## VWFA domain-containing protein (CACNA2D1) in Gallus gallus

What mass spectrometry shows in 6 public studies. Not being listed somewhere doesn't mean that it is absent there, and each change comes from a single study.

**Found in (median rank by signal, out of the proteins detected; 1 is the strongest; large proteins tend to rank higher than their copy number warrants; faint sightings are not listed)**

breast muscle: rank 220 of 1300 (1 study)
brain: rank 1400 of 6300 (1 study)
bursa of Fabricius (Gallus gallus with Reticuloendotheliosis virus): rank 2000 of 5600 (1 study)

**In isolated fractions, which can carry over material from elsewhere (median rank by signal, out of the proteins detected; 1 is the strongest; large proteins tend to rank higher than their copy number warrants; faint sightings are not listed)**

pectoralis major muscle, sarcoplasmic reticulum: rank 26 of 1700 (1 study)

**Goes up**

chondrogenic micromass cultures from chicken embryonic limb bud chondroprogenitor cells | day 6 vs day 1 of chondrogenic culture | 3.1-fold (n=3)

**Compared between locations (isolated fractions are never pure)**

Gallus gallus embryo cells | migrasomes (collagen) vs cell body | 3.9-fold higher (n=3)